## Saccharomyces cerevisiae Non-classical export protein 2 (NCE102)

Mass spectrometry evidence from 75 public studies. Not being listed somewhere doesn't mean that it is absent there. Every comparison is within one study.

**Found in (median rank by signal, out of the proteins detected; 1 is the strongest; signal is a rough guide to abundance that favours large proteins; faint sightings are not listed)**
cultured cells [no. 780 of 3200 (59 studies, middle half 600 to 1300)]
colonies [no. 850 of 2500 (1 study)]

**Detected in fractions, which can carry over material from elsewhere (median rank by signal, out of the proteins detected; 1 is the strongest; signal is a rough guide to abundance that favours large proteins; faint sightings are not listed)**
cultured cells, vacuolar membrane [no. 200 of 2600 (1 study)]
cultured cells, pellet fraction (high molecular weight complexes) [no. 180 of 830 (1 study)]
cultured cells, insoluble fraction [no. 370 of 3000 (2 studies, 320 to 420)]
cultured cells, 1,000 g pellet [no. 430 of 3900 (1 study)]
cultured cells, 3,000 g pellet [no. 510 of 3900 (1 study)]
cultured cells, 12,000 g pellet [no. 510 of 3600 (1 study)]
cultured cells, 6,000 g pellet [no. 550 of 4000 (1 study)]
cultured cells, carbonate-washed membranes [no. 590 of 2900 (1 study)]
cultured cells, 24,000 g pellet [no. 660 of 3400 (1 study)]
cultured cells, nucleus [no. 670 of 3300 (1 study)]
cultured cells, ER membranes, Rtn1 immunoisolation [no. 570 of 2300 (1 study)]
cultured cells, ER membranes, Elo3 immunoisolation [no. 620 of 2100 (1 study)]

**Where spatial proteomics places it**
plasma membrane [yeast cells]

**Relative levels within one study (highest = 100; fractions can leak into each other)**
fractions of cultured cells: carbonate-washed membranes 100, ER membranes, Rtn1 immunoisolation 59, crude membranes 43, whole 19
fractions of cultured cells: 100 kDa filter retentate 100
fractions of cultured cells: 1,000 g pellet 100, 3,000 g pellet 94, 6,000 g pellet 64, 12,000 g pellet 53, down to 78,000 g pellet 10

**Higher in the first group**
ups1Δ vs wild type [Saccharomyces cerevisiae cells grown in synthetic complete glucose medium]: 2.6× (n=4)
5 h vs 0 h in sporulation medium [diploid SK1 budding yeast cells]: 1.9× (n=3)
10 h vs 0 h in sporulation medium [diploid SK1 budding yeast cells]: 2.3× (n=3)
41°C for 4 h vs 25°C, in wild-type [Saccharomyces cerevisiae BY4741 cells grown in YPD]: 1.5× (n=3)
2 h glycerol at 37°C vs glucose, wild type [Saccharomyces cerevisiae BY4741 cells]: 3.2× (n=4)
glucose starvation in SC medium for 20 h vs exponential growth in glucose medium [haploid Saccharomyces cerevisiae cells grown in SCD medium]: 2.3× (n=4)

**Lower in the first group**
psr1 psr2 double deletion vs wild type [Saccharomyces cerevisiae P1 strain colonies grown 4 days on GMA medium]: 1.5× (n=3)
tunicamycin (4 h) vs untreated [wild-type Saccharomyces cerevisiae cells grown in SCD medium]: 1.7× (n=4)
tunicamycin (4 h) vs untreated, in rpn4 deletion cells [wild-type Saccharomyces cerevisiae cells grown in SCD medium]: 1.7× (n=4)
two-compartment scale-down system with glucose gradients vs single well-mixed chemostat [glucose-limited chemostat cultures of Saccharomyces cerevisiae CEN.PK113-7D]: 1.8× (n=18)
Hsf1 depletion with Msn2/Msn4 deletion vs wild type, at 37 °C for 60 min [Saccharomyces cerevisiae cells]: 3.3× (n=3)
Hsf1 depletion with Msn2/Msn4 deletion vs control strain, at 37 °C for 30 min [Saccharomyces cerevisiae anchor-away strain cells]: 1.7× (n=3)
Hsf1 depletion with Msn2/Msn4 deletion vs control strain, at 42 °C for 30 min [Saccharomyces cerevisiae anchor-away strain cells]: 1.7× (n=3)
atg13 pho81 double deletion vs wild type, both under phosphate starvation [Saccharomyces cerevisiae W303-derived yeast cells]: 1.7× (n=3)
atg13 deletion vs wild type, both under nitrogen starvation [Saccharomyces cerevisiae W303-derived yeast cells]: 1.6× (n=3)
atg13 pho81 double deletion vs wild type, both under nitrogen starvation [Saccharomyces cerevisiae W303-derived yeast cells]: 1.8× (n=3)
desiccated and rehydrated soluble fraction vs total lysate [clarified lysate of Saccharomyces cerevisiae BY4742 cells from log-phase culture]: 5.6× (n=3)
antimycin A vs no antimycin A, 20 h glucose starvation [haploid Saccharomyces cerevisiae cells grown in SCD medium]: 2.5× (n=4)

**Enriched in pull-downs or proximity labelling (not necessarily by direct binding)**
eGFP-Atg8 pull-down (wild-type Ede1) vs untagged control [anti-GFP pull-downs from rapamycin-treated Saccharomyces cerevisiae cells]: 7.7× (n=4)
Xrn1-TAP eluate vs total cell extract, post-diauxic shift [Xrn1-TAP affinity purifications from Saccharomyces cerevisiae (BY4741 background) vs total cell extracts of Saccharomyces cerevisiae Xrn1-TAP strain (BY4741 background)]: quantified only in Xrn1-TAP eluate (n=3)
Pwp2-GFP pull-down vs GFP alone, both with empty vector [GFP-Trap pull-downs from baker's yeast cells]: quantified only in Pwp2 ev (n=4)
Utp18-GFP pull-down vs GFP alone, both with empty vector [GFP-Trap pull-downs from baker's yeast cells]: quantified only in Utp18 ev (n=4)

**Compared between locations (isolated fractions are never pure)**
pellet vs supernatant fraction, unstressed [high-speed sedimentation fractions of cross-linked lysate of Saccharomyces cerevisiae cells expressing Myc-tagged Tpk3]: 14× higher (n=3)
Elo3-isolated ER membranes vs whole cell lysate [Saccharomyces cerevisiae cells expressing Elo3 bait grown in SCD complete medium]: 9.4× higher (n=3)
Rtn1-isolated ER membranes vs whole cell lysate [Saccharomyces cerevisiae cells expressing Rtn1 bait grown in SCD complete medium]: 10× higher (n=3)

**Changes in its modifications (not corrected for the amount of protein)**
S171 phosphorylation (Q12207): nitrogen starvation vs exponential growth, wild type [Saccharomyces cerevisiae wild-type cells grown in synthetic dextrose complete medium]: 1.7× higher (n=6)
T162 phosphorylation (Q12207): PKA inhibitor vs untreated, under heat shock [Saccharomyces cerevisiae cells grown in SD medium]: 4.3× higher (n=3)
T162 phosphorylation (Q12207): 8 days of starvation vs exponential growth, both untreated [Saccharomyces cerevisiae cells grown in SD medium]: quantified only in day 8 untreated (n=3)
T162 phosphorylation (Q12207): starvation vs exponential growth [Saccharomyces cerevisiae BY4741 cells]: 4.1× higher (n=2)
T169 phosphorylation (Q12207): nitrogen starvation vs exponential growth, wild type [Saccharomyces cerevisiae wild-type cells grown in synthetic dextrose complete medium]: 1.5× lower (n=6)